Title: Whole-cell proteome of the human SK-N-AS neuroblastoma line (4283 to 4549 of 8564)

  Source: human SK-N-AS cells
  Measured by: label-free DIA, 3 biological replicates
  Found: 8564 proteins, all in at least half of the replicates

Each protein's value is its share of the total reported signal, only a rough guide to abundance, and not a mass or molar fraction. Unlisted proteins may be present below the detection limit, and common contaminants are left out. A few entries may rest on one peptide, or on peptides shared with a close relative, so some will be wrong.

rank	symbol	description	share (ppm)
4283	AP3M2	AP-3 complex subunit mu-2	22
4284	ITCH	E3 ubiquitin-protein ligase Itchy homolog	22
4285	INCENP	Inner centromere protein	22
4286	CHEK2	Serine/threonine-protein kinase Chk2	22
4287	TEX264	Testis-expressed protein 264	22
4288	SQOR	Sulfide:quinone oxidoreductase, mitochondrial	22
4289	EYA3	Protein phosphatase EYA3	22
4290	ZNF579	Zinc finger protein 579	22
4291	DHODH	Dihydroorotate dehydrogenase (quinone), mitochondrial	22
4292	PGS1	CDP-diacylglycerol--glycerol-3-phosphate 3-phosphatidyltransferase, mitochondrial	22
4293	PRKD2	Serine/threonine-protein kinase D2	22
4294	SLC30A7	Zinc transporter 7	22
4295	NCAPD3	Condensin-2 complex subunit D3	22
4296	YAP1	Transcriptional coactivator YAP1	22
4297	EIPR1	EARP and GARP complex-interacting protein 1	22
4298	CAMK1D	Calcium/calmodulin-dependent protein kinase type 1D	22
4299	EPHB2	Ephrin type-B receptor 2	22
4300	PHKB	Phosphorylase b kinase regulatory subunit beta	22
4301	GEMIN6	Gem-associated protein 6	22
4302	NIPBL	Nipped-B-like protein	22
4303	ABCB7	Iron-sulfur clusters transporter ABCB7, mitochondrial	22
4304	DPH2	2-(3-amino-3-carboxypropyl)histidine synthase subunit 2	22
4305	RSBN1L	Lysine-specific demethylase RSBN1L	22
4306	GPATCH11	G patch domain-containing protein 11	22
4307	NSMCE3	Non-structural maintenance of chromosomes element 3 homolog	22
4308	NFXL1	NF-X1-type zinc finger protein NFXL1	22
4309	CFAP52	Cilia- and flagella-associated protein 52	22
4310	GPX7	Glutathione peroxidase 7	22
4311	TIMM29	Mitochondrial import inner membrane translocase subunit Tim29	22
4312	HAUS4	HAUS augmin-like complex subunit 4	22
4313	MRM3	rRNA methyltransferase 3, mitochondrial	22
4314	COQ5	2-methoxy-6-polyprenyl-1,4-benzoquinol methylase, mitochondrial	22
4315	CD276	CD276 antigen	22
4316	SLC25A17	Peroxisomal membrane protein PMP34	22
4317	SLC35E1	Solute carrier family 35 member E1	22
4318	PPOX	Protoporphyrinogen oxidase	22
4319	ZC3H18	Zinc finger CCCH domain-containing protein 18	22
4320	HSCB	Iron-sulfur cluster co-chaperone protein HscB	22
4321	FAM177A1	Protein FAM177A1	22
4322	INTS10	Integrator complex subunit 10	22
4323	DCAF8	DDB1- and CUL4-associated factor 8	22
4324	PRPF38A	Pre-mRNA-splicing factor 38A	22
4325	LYPLAL1	Lysophospholipase-like protein 1	22
4326	HELLS	Lymphoid-specific helicase	22
4327	PIP4P2	Type 2 phosphatidylinositol 4,5-bisphosphate 4-phosphatase	22
4328	DDC	Aromatic-L-amino-acid decarboxylase	22
4329	TMEM14C	Transmembrane protein 14C	21
4330	MAN1A2	Mannosyl-oligosaccharide 1,2-alpha-mannosidase IB	21
4331	ATP2A1	Sarcoplasmic/endoplasmic reticulum calcium ATPase 1	21
4332	FECH	Ferrochelatase, mitochondrial	21
4333	CBL	E3 ubiquitin-protein ligase CBL	21
4334	MSMO1	Methylsterol monooxygenase 1	21
4335	IREB2	Iron-responsive element-binding protein 2	21
4336	SCARB1	Scavenger receptor class B member 1	21
4337	SURF6	Surfeit locus protein 6	21
4338	LMF2	Lipase maturation factor 2	21
4339	PDCL	Phosducin-like protein	21
4340	ZNF609	Zinc finger protein 609	21
4341	KIFC1	Kinesin-like protein KIFC1	21
4342	PSEN1	Presenilin-1	21
4343	TP53I11	Tumor protein p53-inducible protein 11	21
4344	FAM9C/FAM9B	Protein FAM9C	21
4345	TSC2	Tuberin	21
4346	CDCA8	Borealin	21
4347	BCAT2	Branched-chain-amino-acid aminotransferase, mitochondrial	21
4348	SH3PXD2A	SH3 and PX domain-containing protein 2A	21
4349	MKKS	Alternative protein MKKS	21
4350	DNAH5	Dynein axonemal heavy chain 5	21
4351	SMAP1	Stromal membrane-associated protein 1	21
4352	PHF3	PHD finger protein 3	21
4353	STK3	Serine/threonine-protein kinase 3	21
4354	HSPA12A	Heat shock 70 kDa protein 12A	21
4355	CREBBP	CREB-binding protein	21
4356	IFT122	Intraflagellar transport protein 122 homolog	21
4357	POLR1F	DNA-directed RNA polymerase I subunit RPA43	21
4358	WASF1	Actin-binding protein WASF1	21
4359	AIFM2	Ferroptosis suppressor protein 1	21
4360	HSPA1L	Heat shock 70 kDa protein 1-like	21
4361	GK	Glycerol kinase	21
4362	STEAP3	Metalloreductase STEAP3	21
4363	THG1L	Probable tRNA(His) guanylyltransferase	21
4364	SELENOT	Thioredoxin reductase-like selenoprotein T	21
4365	MYC	Myc proto-oncogene protein	21
4366	ZDHHC4	Palmitoyltransferase ZDHHC4	21
4367	VPS35L	VPS35 endosomal protein-sorting factor-like	21
4368	ASB6	Ankyrin repeat and SOCS box protein 6	21
4369	TMED8	Protein TMED8	21
4370	DOLPP1	Dolichyldiphosphatase 1	21
4371	TAPBP	Tapasin	21
4372	RNF181	E3 ubiquitin-protein ligase RNF181	21
4373	LGALSL	Galectin-related protein	21
4374	NTRK1	High affinity nerve growth factor receptor	21
4375	RBM6	RNA-binding protein 6	21
4376	RFT1	Man(5)GlcNAc(2)-PP-dolichol translocation protein RFT1	21
4377	GLMP	Glycosylated lysosomal membrane protein	21
4378	VPS37B	Vacuolar protein sorting-associated protein 37B	21
4379	ZNF593	Zinc finger protein 593	21
4380	TMED3	Transmembrane emp24 domain-containing protein 3	21
4381	ARL6IP4	ADP-ribosylation factor-like protein 6-interacting protein 4	21
4382	ACAP2	Arf-GAP with coiled-coil, ANK repeat and PH domain-containing protein 2	21
4383	ZRSR2	U2 small nuclear ribonucleoprotein auxiliary factor 35 kDa subunit-related protein 2	21
4384	GCFC2	Intron Large complex component GCFC2	21
4385	AIRIM	AFG2-interacting ribosome maturation factor	21
4386	NCOR2	Nuclear receptor corepressor 2	21
4387	PCOLCE	Procollagen C-endopeptidase enhancer 1	21
4388	DCAKD	Dephospho-CoA kinase domain-containing protein	21
4389	LRRC20	Leucine-rich repeat-containing protein 20	21
4390	CHUK	Inhibitor of nuclear factor kappa-B kinase subunit alpha	21
4391	SH2B3	SH2B adapter protein 3	21
4392	SYF2	Pre-mRNA-splicing factor SYF2	21
4393	ORC2	Origin recognition complex subunit 2	21
4394	CRMP1	Dihydropyrimidinase-related protein 1	21
4395	MVB12A	Multivesicular body subunit 12A	21
4396	ANAPC2	Anaphase-promoting complex subunit 2	21
4397	PI4KB	Phosphatidylinositol 4-kinase beta	21
4398	RNF214	RING finger protein 214	21
4399	ANXA8L1	Annexin A8-like protein 1	21
4400	KAT8	Histone acetyltransferase KAT8	21
4401	FAM76B	Protein FAM76B	21
4402	MKLN1	Muskelin	21
4403	EEF2K	Eukaryotic elongation factor 2 kinase	21
4404	GPATCH8	G patch domain-containing protein 8	21
4405	LPGAT1	Acyl-CoA:lysophosphatidylglycerol acyltransferase 1	21
4406	ZNF280C	Zinc finger protein 280C	21
4407	NAT9	Alpha/beta-tubulin-N-acetyltransferase 9	21
4408	NCEH1	Neutral cholesterol ester hydrolase 1	21
4409	STEEP1	STING ER exit protein	21
4410	MPHOSPH8	M-phase phosphoprotein 8	21
4411	PBX1	Pre-B-cell leukemia transcription factor 1	21
4412	UQCC2	Ubiquinol-cytochrome c reductase complex assembly factor 2	21
4413	RHOB	Rho-related GTP-binding protein RhoB	21
4414	LRATD2	Protein LRATD2	21
4415	MICOS10	MICOS complex subunit MIC10	21
4416	HAUS7	HAUS augmin-like complex subunit 7	21
4417	SETD9	SET domain-containing protein 9	21
4418	FADS1	Acyl-CoA (8-3)-desaturase	21
4419	PEX1	Peroxisomal ATPase PEX1	21
4420	ANKRD40	Ankyrin repeat domain-containing protein 40	21
4421	RUNX3	Runt-related transcription factor 3	21
4422	RNF31	E3 ubiquitin-protein ligase RNF31	21
4423	MANBAL	Protein MANBAL	21
4424	MED20	Mediator of RNA polymerase II transcription subunit 20	21
4425	ITM2B	Integral membrane protein 2B	21
4426	ESPL1	Separin	20
4427	RTL8C/RTL8A	Retrotransposon Gag-like protein 8C	20
4428	BET1L	BET1-like protein	20
4429	SGSH	N-sulphoglucosamine sulphohydrolase	20
4430	MLH1	DNA mismatch repair protein Mlh1	20
4431	ALDH7A1	Alpha-aminoadipic semialdehyde dehydrogenase	20
4432	KIF21B	Kinesin-like protein KIF21B	20
4433	CDC26	Anaphase-promoting complex subunit CDC26	20
4434	ATP2B4	Plasma membrane calcium-transporting ATPase 4	20
4435	MARK3	MAP/microtubule affinity-regulating kinase 3	20
4436	ZNF787	Zinc finger protein 787	20
4437	WDR4	tRNA (guanine-N(7)-)-methyltransferase non-catalytic subunit WDR4	20
4438	TAF6	Transcription initiation factor TFIID subunit 6	20
4439	AGL	Glycogen debranching enzyme	20
4440	GTF2H4	General transcription factor IIH subunit 4	20
4441	ZNF318	Zinc finger protein 318	20
4442	DOCK5	Dedicator of cytokinesis protein 5	20
4443	EIF4ENIF1	Eukaryotic translation initiation factor 4E transporter	20
4444	GOLGA7	Golgin subfamily A member 7	20
4445	TRIM33	E3 ubiquitin-protein ligase TRIM33	20
4446	RRAGC	Ras-related GTP-binding protein C	20
4447	TMEM131	Transmembrane protein 131	20
4448	FKBP14	Peptidyl-prolyl cis-trans isomerase FKBP14	20
4449	MAN1B1	Endoplasmic reticulum mannosyl-oligosaccharide 1,2-alpha-mannosidase	20
4450	RABGGTB	Geranylgeranyl transferase type-2 subunit beta	20
4451	CHCHD1	Small ribosomal subunit protein mS37	20
4452	YBEY	Endoribonuclease YbeY	20
4453	RP2	Protein XRP2	20
4454	BCL7C	B-cell CLL/lymphoma 7 protein family member C	20
4455	TRIM27	Zinc finger protein RFP	20
4456	BCL9	B-cell CLL/lymphoma 9 protein	20
4457	LRRC8A	Volume-regulated anion channel subunit LRRC8A	20
4458	LAGE3	EKC/KEOPS complex subunit LAGE3	20
4459	TIMP1	Metalloproteinase inhibitor 1	20
4460	PTRH1	Peptidyl-tRNA hydrolase	20
4461	AMDHD2	N-acetylglucosamine-6-phosphate deacetylase	20
4462	BRCC3	Lys-63-specific deubiquitinase BRCC36	20
4463	VPS72	Vacuolar protein sorting-associated protein 72 homolog	20
4464	TIMM17B	Mitochondrial import inner membrane translocase subunit Tim17-B	20
4465	SDE2	Splicing regulator SDE2	20
4466	N4BP2L2	NEDD4-binding protein 2-like 2	20
4467	PMM1	Phosphomannomutase 1	20
4468	DHX33	ATP-dependent RNA helicase DHX33	20
4469	AP1G2	AP-1 complex subunit gamma-like 2	20
4470	CHURC1	Protein Churchill	20
4471	PDP1	[Pyruvate dehydrogenase [acetyl-transferring]]-phosphatase 1, mitochondrial	20
4472	SLC29A1	Equilibrative nucleoside transporter 1	20
4473	ANAPC5	Anaphase-promoting complex subunit 5	20
4474	TES	Testin	20
4475	TMEM97	Sigma intracellular receptor 2	20
4476	ARAP3	Arf-GAP with Rho-GAP domain, ANK repeat and PH domain-containing protein 3	20
4477	MT-ND2	NADH-ubiquinone oxidoreductase chain 2	20
4478	SUMF1	Formylglycine-generating enzyme	20
4479	ACBD5	Acyl-CoA-binding domain-containing protein 5	20
4480	TMBIM6	Bax inhibitor 1	20
4481	RBCK1	RanBP-type and C3HC4-type zinc finger-containing protein 1	20
4482	INTS12	Integrator complex subunit 12	20
4483	IFI27L2	Interferon alpha-inducible protein 27-like protein 2	20
4484	AKAP9	A-kinase anchor protein 9	20
4485	GSE1	Genetic suppressor element 1	20
4486	SPATS2L	SPATS2-like protein	20
4487	SIRT6	NAD-dependent protein deacylase sirtuin-6	20
4488	FRMD8	FERM domain-containing protein 8	20
4489	CRIPT	Cysteine-rich PDZ-binding protein	20
4490	NBN	Nibrin	20
4491	RCC1L	RCC1-like G exchanging factor-like protein	20
4492	CNOT11	CCR4-NOT transcription complex subunit 11	20
4493	CTTNBP2NL	CTTNBP2 N-terminal-like protein	20
4494	PTP4A2	Protein tyrosine phosphatase type IVA 2	20
4495	USP48	Ubiquitin carboxyl-terminal hydrolase 48	20
4496	PCDH7	Protocadherin-7	20
4497	THAP11	THAP domain-containing protein 11	20
4498	EHBP1	EH domain-binding protein 1	20
4499	EFCAB2	Dynein regulatory complex protein 8	20
4500	MKRN2	E3 ubiquitin-protein ligase makorin-2	20
4501	NQO1	NAD(P)H dehydrogenase [quinone] 1	20
4502	CARS2	Probable cysteine--tRNA ligase, mitochondrial	20
4503	IFIT3	Interferon-induced protein with tetratricopeptide repeats 3	20
4504	GPT2	Alanine aminotransferase 2	20
4505	METTL16	RNA N(6)-adenosine-methyltransferase METTL16	20
4506	FAM241A	Uncharacterized protein FAM241A	20
4507	MAP2K6	Dual specificity mitogen-activated protein kinase kinase 6	20
4508	LYN	Tyrosine-protein kinase Lyn	20
4509	ACP2	Lysosomal acid phosphatase	20
4510	TBC1D14	TBC1 domain family member 14	20
4511	LIPA	Lysosomal acid lipase/cholesteryl ester hydrolase	20
4512	RAB31	Ras-related protein Rab-31	20
4513	ITPK1	Inositol-tetrakisphosphate 1-kinase	20
4514	SMAD2	Mothers against decapentaplegic homolog 2	20
4515	TUBGCP4	Gamma-tubulin complex component 4	20
4516	KIF3A	Kinesin-like protein KIF3A	20
4517	PARS2	Probable proline--tRNA ligase, mitochondrial	20
4518	NRP1	Neuropilin-1	20
4519	ERCC6L	DNA excision repair protein ERCC-6-like	20
4520	UBE2R2	Ubiquitin-conjugating enzyme E2 R2	20
4521	XPNPEP3	Xaa-Pro aminopeptidase 3	20
4522	ZNF135	Zinc finger protein 135	20
4523	GRAP2	GRB2-related adapter protein 2	19
4524	UNG	Uracil-DNA glycosylase	19
4525	GOLGA8CP	Golgin subfamily A member 8C	19
4526	SLBP	Histone RNA hairpin-binding protein	19
4527	HOXD13	Homeobox protein Hox-D13	19
4528	PIP4K2B	Phosphatidylinositol 5-phosphate 4-kinase type-2 beta	19
4529	AP3S2	AP-3 complex subunit sigma-2	19
4530	CABIN1	Calcineurin-binding protein cabin-1	19
4531	SLC30A6	Zinc transporter 6	19
4532	WFS1	Wolframin	19
4533	POLA2	DNA polymerase alpha subunit B	19
4534	EML1	Echinoderm microtubule-associated protein-like 1	19
4535	HMGCL	Hydroxymethylglutaryl-CoA lyase, mitochondrial	19
4536	PKP2	Plakophilin-2	19
4537	TRIM32	E3 ubiquitin-protein ligase TRIM32	19
4538	SETDB1	Histone-lysine N-methyltransferase SETDB1	19
4539	SMG9	Nonsense-mediated mRNA decay factor SMG9	19
4540	PATJ	InaD-like protein	19
4541	SH2D1A	SH2 domain-containing protein 1A	19
4542	FXR2	RNA-binding protein FXR2	19
4543	TRIM11	E3 ubiquitin-protein ligase TRIM11	19
4544	CORO2A	Coronin-2A	19
4545	SCYL3	Protein-associating with the carboxyl-terminal domain of ezrin	19
4546	CLCN7	H(+)/Cl(-) exchange transporter 7	19
4547	KDSR	3-ketodihydrosphingosine reductase	19
4548	VAMP5	Vesicle-associated membrane protein 5	19
4549	CDK12	Cyclin-dependent kinase 12	19